== Sus scrofa MAPRE1 Microtubule-associated protein RP/EB family member 1 ==

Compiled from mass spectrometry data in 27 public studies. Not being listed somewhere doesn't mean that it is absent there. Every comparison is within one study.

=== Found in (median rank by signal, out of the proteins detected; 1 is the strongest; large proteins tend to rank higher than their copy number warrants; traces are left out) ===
- IPEC-J2 cells  no. 130 of 2000 (1 study)
- IPEC-J2 cells (Sus scrofa with Salmonella enterica)  no. 130 of 2100 (1 study)
- peripheral blood mononuclear cells  no. 240 of 2800 (1 study)
- pancreatic ductal organoids  no. 560 of 8300 (1 study)
- cerebral cortex  no. 560 of 4600 (1 study)
- ileum  no. 480 of 3300 (1 study)
- airway leukocytes  no. 420 of 2400 (1 study)
- caudate nucleus  no. 650 of 5100 (1 study)
- duodenum  no. 620 of 3500 (1 study)
- lung lower lobe  no. 600 of 3200 (1 study)
- lung  no. 750 of 4600 (1 study)
- lung  no. 770 of 4200 (2 studies, 550 to 980)
- lung upper lobe  no. 640 of 2900 (1 study)
- endometrium  no. 880 of 5100 (1 study)
- jejunum  no. 840 of 3500 (1 study)
- pituitary gland  no. 1200 of 6400 (1 study)
- anterior pituitary cells  no. 1200 of 6400 (1 study)
- right atrium  no. 1200 of 5200 (1 study)
- granulosa cells  no. 1100 of 4300 (1 study)
- distal colon  no. 950 of 3200 (1 study)
- left atrium  no. 1200 of 5200 (1 study)
- pancreas  no. 1400 of 6500 (2 studies, 1100 to 1700)
- left ventricle  no. 1200 of 5000 (1 study)
- stomach pylorus  no. 1000 of 3000 (1 study)
- right ventricle  no. 1400 of 5000 (1 study)
- skeletal muscle  no. 1100 of 3000 (1 study)
- stomach fundus  no. 990 of 2400 (1 study)
- longissimus dorsi muscle  no. 1500 of 5100 (1 study)
- liver  no. 1600 of 5600 (1 study)
- artery  no. 990 of 2100 (1 study)
- oocytes  no. 1000 of 1700 (1 study)
- heart  no. 1200 of 2400 (1 study)
- heart left ventricle  no. 1600 of 3500 (1 study)
- vocal fold  no. 1100 of 1600 (1 study)
- fermented sausage (Sus scrofa with Lactococcus lactis)  no. 1200 of 1900 (1 study)
- breast  no. 1500 of 2200 (1 study)
- proximal colon  no. 1900 of 3500 (1 study)
- kidney  no. 2200 of 3300 (1 study)

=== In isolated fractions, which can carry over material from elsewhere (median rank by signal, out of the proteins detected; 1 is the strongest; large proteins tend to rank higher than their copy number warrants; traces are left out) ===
- small intestine, decellularized extracellular matrix  no. 140 of 730 (1 study)
- stomach, decellularized extracellular matrix  no. 170 of 660 (1 study)
- small intestine, extracellular matrix  no. 200 of 700 (1 study)

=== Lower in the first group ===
- 6 months vs 0 months old, large-body Lijiang pigs, in longissimus dorsi muscle of large-body Lijiang pigs: 1.6x (n=3)